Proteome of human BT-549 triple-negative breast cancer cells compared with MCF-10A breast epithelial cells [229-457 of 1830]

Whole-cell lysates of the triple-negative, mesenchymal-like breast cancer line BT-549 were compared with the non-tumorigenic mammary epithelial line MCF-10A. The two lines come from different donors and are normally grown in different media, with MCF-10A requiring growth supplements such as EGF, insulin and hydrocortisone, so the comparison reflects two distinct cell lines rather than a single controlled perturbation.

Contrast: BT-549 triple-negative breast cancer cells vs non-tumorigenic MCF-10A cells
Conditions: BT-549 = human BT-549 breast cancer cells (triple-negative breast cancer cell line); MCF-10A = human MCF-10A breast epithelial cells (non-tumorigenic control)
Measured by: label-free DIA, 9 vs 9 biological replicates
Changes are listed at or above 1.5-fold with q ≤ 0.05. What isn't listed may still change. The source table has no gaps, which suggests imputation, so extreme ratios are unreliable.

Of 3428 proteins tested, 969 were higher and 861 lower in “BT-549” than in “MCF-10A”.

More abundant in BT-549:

| symbol | accession | name | fold |
| --- | --- | --- | --- |
| IRAK1 | P51617 | Interleukin-1 receptor-associated kinase 1 | 12x |
| DCLK1 | O15075 | Serine/threonine-protein kinase DCLK1 | 12x |
| PIP4K2A | P48426 | Phosphatidylinositol 5-phosphate 4-kinase type-2 alpha | 12x |
| ACYP1 | P07311 | Acylphosphatase-1 | 12x |
| NDC80 | O14777 | Kinetochore protein NDC80 homolog | 12x |
| UGDH | O60701 | UDP-glucose 6-dehydrogenase | 12x |
| GLIPR1 | P48060 | Glioma pathogenesis-related protein 1 | 12x |
| TNC | P24821 | Tenascin | 12x |
| CCDC134 | Q9H6E4 | Coiled-coil domain-containing protein 134 | 12x |
| BAZ1B | Q9UIG0 | Tyrosine-protein kinase BAZ1B | 11x |
| C11orf68 | Q9H3H3 | UPF0696 protein C11orf68 | 11x |
| GFPT2 | O94808 | Glutamine--fructose-6-phosphate aminotransferase [isomerizing] 2 | 11x |
| ATG9A | Q7Z3C6 | Autophagy-related protein 9A | 11x |
| GNAS | Q5JWF2 | Guanine nucleotide-binding protein G(s) subunit alpha isoforms XLas | 11x |
| SMARCD1 | Q96GM5 | SWI/SNF-related matrix-associated actin-dependent regulator of chromatin subfamily D member 1 | 11x |
| PSMD10 | O75832 | 26S proteasome non-ATPase regulatory subunit 10 | 11x |
| CSPG4 | Q6UVK1 | Chondroitin sulfate proteoglycan 4 | 11x |
| STXBP1 | P61764 | Syntaxin-binding protein 1 | 11x |
| UGGT2 | Q9NYU1 | UDP-glucose:glycoprotein glucosyltransferase 2 | 11x |
| PCID2 | Q5JVF3 | PCI domain-containing protein 2 | 11x |
| NTMT1 | Q9BV86 | N-terminal Xaa-Pro-Lys N-methyltransferase 1 | 11x |
| TWSG1 | Q9GZX9 | Twisted gastrulation protein homolog 1 | 11x |
| TSC22D2 | O75157 | TSC22 domain family protein 2 | 11x |
| GCLM | P48507 | Glutamate--cysteine ligase regulatory subunit | 10x |
| TFRC | P02786 | Transferrin receptor protein 1 | 10x |
| SMTN | P53814 | Smoothelin | 10x |
| AK6 | Q9Y3D8 | Adenylate kinase isoenzyme 6 | 10x |
| SCD | O00767 | Stearoyl-CoA desaturase | 10x |
| ARFGEF3 | Q5TH69 | Brefeldin A-inhibited guanine nucleotide-exchange protein 3 | 10x |
| ARAF | P10398 | Serine/threonine-protein kinase A-Raf | 10x |
| COL5A1 | P20908 | Collagen alpha-1(V) chain | 10x |
| ACTA2/ACTC1 | P62736 | Actin, aortic smooth muscle | 10x |
| BPGM | P07738 | Bisphosphoglycerate mutase | 10x |
| DAB2 | P98082 | Disabled homolog 2 | 10x |
| FADS2 | O95864 | Acyl-CoA 6-desaturase | 10x |
| LACTB2 | Q53H82 | Endoribonuclease LACTB2 | 10x |
| MALT1 | Q9UDY8 | Mucosa-associated lymphoid tissue lymphoma translocation protein 1 | 10x |
| P3H3 | Q8IVL6 | Prolyl 3-hydroxylase 3 | 9.8x |
| TP53 | P04637 | Cellular tumor antigen p53 | 9.7x |
| SMARCA1 | P28370 | SWI/SNF-related matrix-associated actin-dependent regulator of chromatin subfamily A member 1 | 9.7x |
| RP2 | O75695 | Protein XRP2 | 9.6x |
| TRPS1 | Q9UHF7 | Zinc finger transcription factor Trps1 | 9.6x |
| CA4 | P22748 | Carbonic anhydrase 4 | 9.5x |
| PHF6 | Q8IWS0 | PHD finger protein 6 | 9.4x |
| DLGAP4 | Q9Y2H0 | Disks large-associated protein 4 | 9.3x |
| TNS3 | Q68CZ2 | Tensin-3 | 9.3x |
| SECTM1 | Q8WVN6 | Secreted and transmembrane protein 1 | 9.2x |
| PCM1 | Q15154 | Pericentriolar material 1 protein | 9.2x |
| CDK4 | P11802 | Cyclin-dependent kinase 4 | 9.2x |
| MAP7D3 | Q8IWC1 | MAP7 domain-containing protein 3 | 9.1x |
| CARHSP1 | Q9Y2V2 | Calcium-regulated heat-stable protein 1 | 9.1x |
| PRPSAP2 | O60256 | Phosphoribosyl pyrophosphate synthase-associated protein 2 | 9.1x |
| CTSL | P07711 | Procathepsin L | 9x |
| ARFGAP3 | Q9NP61 | ADP-ribosylation factor GTPase-activating protein 3 | 9x |
| FOXK1 | P85037 | Forkhead box protein K1 | 8.9x |
| NEK7 | Q8TDX7 | Serine/threonine-protein kinase Nek7 | 8.8x |
| UCK2 | Q9BZX2 | Uridine-cytidine kinase 2 | 8.6x |
| ZDHHC5 | Q9C0B5 | Palmitoyltransferase ZDHHC5 | 8.5x |
| BCAM | P50895 | Basal cell adhesion molecule | 8.5x |
| PPFIBP1 | Q86W92 | Liprin-beta-1 | 8.5x |
| ARMC6 | Q6NXE6 | Armadillo repeat-containing protein 6 | 8.4x |
| GRB2 | P62993 | Growth factor receptor-bound protein 2 | 8.4x |
| VAMP7 | P51809 | Vesicle-associated membrane protein 7 | 8.4x |
| CBS | P35520 | Cystathionine beta-synthase | 8.3x |
| RTL8C | A6ZKI3 | Retrotransposon Gag-like protein 8C | 8.3x |
| LRPAP1 | P30533 | Alpha-2-macroglobulin receptor-associated protein | 8.1x |
| CRAT | P43155 | Carnitine O-acetyltransferase | 8.1x |
| GABARAPL2 | P60520 | Gamma-aminobutyric acid receptor-associated protein-like 2 | 8x |
| PTPRK | Q15262 | Receptor-type tyrosine-protein phosphatase kappa | 7.9x |
| ECE1 | P42892 | Endothelin-converting enzyme 1 | 7.9x |
| PAPSS2 | O95340 | Bifunctional 3'-phosphoadenosine 5'-phosphosulfate synthase 2 | 7.9x |
| HS2ST1 | Q7LGA3 | Heparan sulfate 2-O-sulfotransferase 1 | 7.8x |
| ZNF638 | Q14966 | Zinc finger protein 638 | 7.7x |
| NECTIN2 | Q92692 | Nectin-2 | 7.7x |
| TOR1A | O14656 | Torsin-1A | 7.7x |
| NQO1 | P15559 | NAD(P)H dehydrogenase [quinone] 1 | 7.7x |
| PLIN2 | Q99541 | Perilipin-2 | 7.6x |
| SIL1 | Q9H173 | Nucleotide exchange factor SIL1 | 7.6x |
| ADAM9 | Q13443 | Disintegrin and metalloproteinase domain-containing protein 9 | 7.5x |
| PLPP2 | O43688 | Phospholipid phosphatase 2 | 7.5x |
| AFAP1 | Q8N556 | Actin filament-associated protein 1 | 7.5x |
| RBM12B | Q8IXT5 | RNA-binding protein 12B | 7.5x |
| NAMPT | P43490 | Nicotinamide phosphoribosyltransferase | 7.4x |
| SBSPON | Q8IVN8 | Somatomedin-B and thrombospondin type-1 domain-containing protein | 7.4x |
| HERC4 | Q5GLZ8 | Probable E3 ubiquitin-protein ligase HERC4 | 7.4x |
| EPHA2 | P29317 | Ephrin type-A receptor 2 | 7.4x |
| APLP2 | Q06481 | Amyloid beta precursor like protein 2 | 7.4x |
| PRC1 | O43663 | Protein regulator of cytokinesis 1 | 7.4x |
| ELP3 | Q9H9T3 | Elongator complex protein 3 | 7.4x |
| CHMP3 | Q9Y3E7 | Charged multivesicular body protein 3 | 7.4x |
| OCLN | Q16625 | Occludin | 7.4x |
| TSPYL5 | Q86VY4 | Testis-specific Y-encoded-like protein 5 | 7.4x |
| TTYH3 | Q9C0H2 | Protein tweety homolog 3 | 7.4x |
| FAM50A | Q14320 | Protein FAM50A | 7.3x |
| PSME3IP1 | Q9GZU8 | PSME3-interacting protein | 7.3x |
| EXOC7 | Q9UPT5 | Exocyst complex component 7 | 7.2x |
| CCN1 | O00622 | CCN family member 1 | 7.2x |
| FKBP10 | Q96AY3 | Peptidyl-prolyl cis-trans isomerase FKBP10 | 7.2x |
| COL1A2 | P08123 | Collagen alpha-2(I) chain | 7.1x |
| TMEM59 | Q9BXS4 | Transmembrane protein 59 | 7.1x |
| PLCG1 | P19174 | 1-phosphatidylinositol 4,5-bisphosphate phosphodiesterase gamma-1 | 7.1x |
| VCPIP1 | Q96JH7 | Deubiquitinating protein VCPIP1 | 7.1x |
| PLPP3 | O14495 | Phospholipid phosphatase 3 | 7.1x |
| ZC3H13 | Q5T200 | Zinc finger CCCH domain-containing protein 13 | 7x |
| SMN1 | Q16637 | Survival motor neuron protein | 7x |
| HOOK3 | Q86VS8 | Protein Hook homolog 3 | 7x |
| PBXIP1 | Q96AQ6 | Pre-B-cell leukemia transcription factor-interacting protein 1 | 6.9x |
| FAF1 | Q9UNN5 | FAS-associated factor 1 | 6.9x |
| ERI1 | Q8IV48 | 3'-5' exoribonuclease 1 | 6.9x |
| CEP41 | Q9BYV8 | Centrosomal protein of 41 kDa | 6.8x |
| LMAN2L | Q9H0V9 | VIP36-like protein | 6.8x |
| TYMS | P04818 | Thymidylate synthase | 6.7x |
| SIN3A | Q96ST3 | Paired amphipathic helix protein Sin3a | 6.7x |
| TP53RK | Q96S44 | EKC/KEOPS complex subunit TP53RK | 6.5x |
| PLA2G4A | P47712 | Cytosolic phospholipase A2 | 6.5x |

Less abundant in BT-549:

| gene | accession | description | fold |
| --- | --- | --- | --- |
| UPP1 | Q16831 | Uridine phosphorylase 1 | 13x |
| TPP1 | O14773 | Tripeptidyl-peptidase 1 | 13x |
| GNS | P15586 | N-acetylglucosamine-6-sulfatase | 13x |
| DUSP23 | Q9BVJ7 | Dual specificity protein phosphatase 23 | 13x |
| ACAD8 | Q9UKU7 | Isobutyryl-CoA dehydrogenase, mitochondrial | 13x |
| EVPL | Q92817 | Envoplakin | 13x |
| PNPLA6 | Q8IY17 | Patatin-like phospholipase domain-containing protein 6 | 12x |
| SEC14L2 | O76054 | SEC14-like protein 2 | 12x |
| HMGA2 | P52926 | High mobility group protein HMGI-C | 12x |
| ACY1 | Q03154 | Aminoacylase-1 | 12x |
| MYO18A | Q92614 | Unconventional myosin-XVIIIa | 12x |
| PTRH2 | Q9Y3E5 | Peptidyl-tRNA hydrolase 2, mitochondrial | 11x |
| CYP51A1 | Q16850 | Lanosterol 14-alpha demethylase | 11x |
| HSD17B12 | Q53GQ0 | Very-long-chain 3-oxoacyl-CoA reductase | 11x |
| MAIP1 | Q8WWC4 | m-AAA protease-interacting protein 1, mitochondrial | 11x |
| BAIAP2 | Q9UQB8 | BAR/IMD domain-containing adapter protein 2 | 11x |
| MISP | Q8IVT2 | Mitotic interactor and substrate of PLK1 | 11x |
| ITGA2 | P17301 | Integrin alpha-2 | 11x |
| HEXA | P06865 | Beta-hexosaminidase subunit alpha | 11x |
| TACSTD2 | P09758 | Tumor-associated calcium signal transducer 2 | 11x |
| GCLC | P48506 | Glutamate--cysteine ligase catalytic subunit | 11x |
| CTSD | P07339 | Cathepsin D | 11x |
| RAB11FIP1 | Q6WKZ4 | Rab11 family-interacting protein 1 | 11x |
| RNF213 | Q63HN8 | E3 ubiquitin-protein ligase RNF213 | 10x |
| TGFBI | Q15582 | Transforming growth factor-beta-induced protein ig-h3 | 10x |
| FBXO22 | Q8NEZ5 | F-box only protein 22 | 9.9x |
| SH3KBP1 | Q96B97 | SH3 domain-containing kinase-binding protein 1 | 9.6x |
| CPVL | Q9H3G5 | Probable serine carboxypeptidase CPVL | 9.4x |
| PCCB | P05166 | Propionyl-CoA carboxylase beta chain, mitochondrial | 9.1x |
| LANCL1 | O43813 | Glutathione S-transferase LANCL1 | 8.8x |
| CYB5A | P00167 | Cytochrome b5 | 8.7x |
| SUCLG2 | Q96I99 | Succinate--CoA ligase [GDP-forming] subunit beta, mitochondrial | 8.7x |
| MCCC1 | Q96RQ3 | Methylcrotonoyl-CoA carboxylase subunit alpha, mitochondrial | 8.7x |
| HTRA1 | Q92743 | Serine protease HTRA1 | 8.6x |
| SCPEP1 | Q9HB40 | Retinoid-inducible serine carboxypeptidase | 8.6x |
| FAM83H | Q6ZRV2 | Protein FAM83H | 8.3x |
| MVB12A | Q96EY5 | Multivesicular body subunit 12A | 8.3x |
| DCXR | Q7Z4W1 | L-xylulose reductase | 8.2x |
| AGPS | O00116 | Alkyldihydroxyacetonephosphate synthase, peroxisomal | 7.9x |
| KYAT3 | Q6YP21 | Kynurenine--oxoglutarate transaminase 3 | 7.9x |
| AASS | Q9UDR5 | Alpha-aminoadipic semialdehyde synthase, mitochondrial | 7.8x |
| C3 | P01024 | Complement C3 | 7.7x |
| CTSZ | Q9UBR2 | Cathepsin Z | 7.6x |
| LEMD3 | Q9Y2U8 | Inner nuclear membrane protein Man1 | 7.6x |
| NPC2 | P61916 | NPC intracellular cholesterol transporter 2 | 7.5x |
| NDUFB5 | O43674 | NADH dehydrogenase [ubiquinone] 1 beta subcomplex subunit 5, mitochondrial | 7.5x |
| LTA4H | P09960 | Leukotriene A-4 hydrolase | 7.4x |
| ETFDH | Q16134 | Electron transfer flavoprotein-ubiquinone oxidoreductase, mitochondrial | 7.4x |
| MYO1D | O94832 | Unconventional myosin-Id | 7.4x |
| QDPR | P09417 | Dihydropteridine reductase | 7.3x |
| ABLIM1 | O14639 | Actin-binding LIM protein 1 | 7.3x |
| MRPL38 | Q96DV4 | Large ribosomal subunit protein mL38 | 7.2x |
| HLA-B | P01889 | HLA class I histocompatibility antigen, B alpha chain | 7.2x |
| MRPL9 | Q9BYD2 | Large ribosomal subunit protein bL9m | 7.1x |
| SARS2 | Q9NP81 | Serine--tRNA ligase, mitochondrial | 7x |
| LSR | Q86X29 | Lipolysis-stimulated lipoprotein receptor | 6.9x |
| IARS2 | Q9NSE4 | Isoleucine--tRNA ligase, mitochondrial | 6.9x |
| RB1 | P06400 | Retinoblastoma-associated protein | 6.9x |
| IVD | P26440 | Isovaleryl-CoA dehydrogenase, mitochondrial | 6.9x |
| VWA8 | A3KMH1 | von Willebrand factor A domain-containing protein 8 | 6.9x |
| ADSS2 | P30520 | Adenylosuccinate synthetase isozyme 2 | 6.9x |
| PEX11B | O96011 | Peroxisomal membrane protein 11B | 6.6x |
| MRPS25 | P82663 | Small ribosomal subunit protein mS25 | 6.5x |
| AARS2 | Q5JTZ9 | Alanine--tRNA ligase, mitochondrial | 6.5x |
| TACC2 | O95359 | Transforming acidic coiled-coil-containing protein 2 | 6.5x |
| SLC26A2 | P50443 | Sulfate transporter | 6.4x |
| PPOX | P50336 | Protoporphyrinogen oxidase | 6.3x |
| AHNAK2 | Q8IVF2 | Protein AHNAK2 | 6.3x |
| BROX | Q5VW32 | BRO1 domain-containing protein BROX | 6.3x |
| DIABLO | Q9NR28 | Diablo IAP-binding mitochondrial protein | 6.2x |
| LMO7 | Q8WWI1 | LIM domain only protein 7 | 6.2x |
| ALDH3A1 | P30838 | Aldehyde dehydrogenase, dimeric NADP-preferring | 6.2x |
| ADD3 | Q9UEY8 | Gamma-adducin | 6.2x |
| CYB5R1 | Q9UHQ9 | NADH-cytochrome b5 reductase 1 | 6.2x |
| FERMT1 | Q9BQL6 | Fermitin family homolog 1 | 6.1x |
| GSTT2/GSTT2B | P0CG29 | Glutathione S-transferase theta-2 | 6.1x |
| SERPINB1 | P30740 | Leukocyte elastase inhibitor | 6x |
| SETD7 | Q8WTS6 | Histone-lysine N-methyltransferase SETD7 | 6x |
| PSAP | P07602 | Prosaposin | 5.9x |
| SSH3 | Q8TE77 | Protein phosphatase Slingshot homolog 3 | 5.9x |
| HADHB | P55084 | Trifunctional enzyme subunit beta, mitochondrial | 5.8x |
| STXBP2 | Q15833 | Syntaxin-binding protein 2 | 5.8x |
| ALDH16A1 | Q8IZ83 | Aldehyde dehydrogenase family 16 member A1 | 5.8x |
| METAP2 | P50579 | Methionine aminopeptidase 2 | 5.7x |
| ADAM15 | Q13444 | Disintegrin and metalloproteinase domain-containing protein 15 | 5.7x |
| IFI16 | Q16666 | Gamma-interferon-inducible protein 16 | 5.7x |
| NDUFA11 | Q86Y39 | NADH dehydrogenase [ubiquinone] 1 alpha subcomplex subunit 11 | 5.5x |
| IMPDH1 | P20839 | Inosine-5'-monophosphate dehydrogenase 1 | 5.5x |
| SAMM50 | Q9Y512 | Sorting and assembly machinery component 50 homolog | 5.5x |
| IL1RN | P18510 | Interleukin-1 receptor antagonist protein | 5.5x |
| TARS2 | Q9BW92 | Threonine--tRNA ligase, mitochondrial | 5.5x |
| VAMP8 | Q9BV40 | Vesicle-associated membrane protein 8 | 5.5x |
| IDH3B | O43837 | Isocitrate dehydrogenase [NAD] subunit beta, mitochondrial | 5.2x |
| MRPS14 | O60783 | Small ribosomal subunit protein uS14m | 5.2x |
| LSS | P48449 | Lanosterol synthase | 5.2x |
| SLC30A1 | Q9Y6M5 | Proton-coupled zinc antiporter SLC30A1 | 5.2x |
| ADD1 | P35611 | Alpha-adducin | 5.1x |
| CLTB | P09497 | Clathrin light chain B | 5.1x |
| NT5DC1 | Q5TFE4 | 5'-nucleotidase domain-containing protein 1 | 5.1x |
| MGST3 | O14880 | Glutathione S-transferase 3, mitochondrial | 5.1x |
| GHITM | Q9H3K2 | Growth hormone-inducible transmembrane protein | 5.1x |
| CD55 | P08174 | Complement decay-accelerating factor | 5x |
| SUCLG1 | P53597 | Succinate--CoA ligase [ADP/GDP-forming] subunit alpha, mitochondrial | 5x |
| KDSR | Q06136 | 3-ketodihydrosphingosine reductase | 4.9x |
| MUC1 | P15941 | Mucin-1 | 4.9x |
| CD82 | P27701 | CD82 antigen | 4.9x |
| BCS1L | Q9Y276 | Mitochondrial chaperone BCS1 | 4.9x |
| GUK1 | Q16774 | Guanylate kinase | 4.9x |
| MRPL46 | Q9H2W6 | Large ribosomal subunit protein mL46 | 4.9x |
| DNAJC3 | Q13217 | DnaJ homolog subfamily C member 3 | 4.8x |
| BCKDHA | P12694 | 2-oxoisovalerate dehydrogenase subunit alpha, mitochondrial | 4.8x |
| PNP | P00491 | Purine nucleoside phosphorylase | 4.8x |
| IDH3A | P50213 | Isocitrate dehydrogenase [NAD] subunit alpha, mitochondrial | 4.8x |
| GPX1 | P07203 | Glutathione peroxidase 1 | 4.8x |